Proteins captured by a commercial anti-NCAPH2 antibody from mouse embryonic stem cell extract, compared with rabbit IgG

NCAPH2 is the kleisin subunit of condensin II, a five-part complex that compacts and untangles chromosomes before cell division. Whole-cell extracts of mouse E14 embryonic stem cells were immunoprecipitated without crosslinking, using either a widely used commercial polyclonal antibody raised against NCAPH2 or a non-specific rabbit IgG. Bound proteins were quantified by label-free mass spectrometry.

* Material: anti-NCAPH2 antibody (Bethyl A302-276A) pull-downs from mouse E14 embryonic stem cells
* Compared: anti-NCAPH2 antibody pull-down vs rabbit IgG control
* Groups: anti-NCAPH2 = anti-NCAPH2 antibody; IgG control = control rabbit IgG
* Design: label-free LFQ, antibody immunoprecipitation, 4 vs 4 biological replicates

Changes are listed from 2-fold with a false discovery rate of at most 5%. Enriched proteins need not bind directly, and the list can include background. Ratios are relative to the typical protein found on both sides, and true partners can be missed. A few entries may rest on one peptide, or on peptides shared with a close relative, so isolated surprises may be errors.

Of 1095 proteins tested, 22 were enriched.

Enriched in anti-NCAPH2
Ncaph2 (Condensin-2 complex subunit H2) [Q8BSP2]: 12000x, 4/4 agree; Ncapd3 (Condensin-2 complex subunit D3) [Q6ZQK0]: 8700x, 4/4 agree; Smarcd1 (SWI/SNF-related matrix-associated actin-dependent regulator of chromatin subfamily D member 1) [Q61466]: 1100x, 4/4 agree; Arid1a (AT-rich interactive domain-containing protein 1A) [A2BH40]: 360x, 4/4 agree; Arhgef1 (Rho guanine nucleotide exchange factor 1) [Q61210]: 320x, 4/4 agree; Ncapg2 (Condensin-2 complex subunit G2) [Q6DFV1]: 310x, 4/4 agree; Smarce1 (SWI/SNF-related matrix-associated actin-dependent regulator of chromatin subfamily E member 1) [O54941]: 260x, 4/4 agree; Smc4 (Structural maintenance of chromosomes protein 4) [Q8CG47]: 250x, 4/4 agree; Smc2 (Structural maintenance of chromosomes protein 2) [Q8CG48]: 220x, 4/4 agree; Smarcc1 (SWI/SNF complex subunit SMARCC1) [P97496]: 190x, 4/4 agree; Kank2 (KN motif and ankyrin repeat domain-containing protein 2) [Q8BX02]: 170x, 4/4 agree; Smarca4 (SWI/SNF-related matrix-associated actin-dependent regulator of chromatin subfamily A member 4) [Q3TKT4]: 160x, 4/4 agree; Diaph1 (Protein diaphanous homolog 1) [O08808]: 140x, 4/4 agree; Smarcd2 (SWI/SNF-related matrix-associated actin-dependent regulator of chromatin subfamily D member 2) [Q99JR8]: 130x, 4/4 agree; Smarcb1 (SWI/SNF-related matrix-associated actin-dependent regulator of chromatin subfamily B member 1) [Q9Z0H3]: 110x, 4/4 agree; Carm1 (Histone-arginine methyltransferase CARM1) [Q9WVG6]: 87x, 4/4 agree; Clip1 (CAP-Gly domain-containing linker protein 1) [Q922J3]: 60x, 4/4 agree; Mcph1 (Microcephalin) [Q7TT79]: 58x, 4/4 agree; Actl6a (Actin-like protein 6A) [Q9Z2N8]: 25x, 4/4 agree; Xpo1 (Exportin-1) [Q6P5F9]: 17x, 4/4 agree; Sfn (14-3-3 protein sigma) [O70456]: 7x, 4/4 agree; Vapa (Vesicle-associated membrane protein-associated protein A) [Q9WV55]: 5x, 4/4 agree.

All five condensin II subunits (Ncaph2, Ncapd3, Ncapg2, Smc2, Smc4) are strongly enriched, along with Mcph1, a known condensin II binding partner. Many subunits of SWI/SNF chromatin remodelling complexes (Smarcc1, Smarca4, Smarcd1, Smarce1, Smarcb1, Arid1a, Actl6a) are also captured. Independent tests in the study did not support a physical link between the two complexes, which suggests the antibody binds a SWI/SNF component directly, so these hits should not be read as condensin II interactors.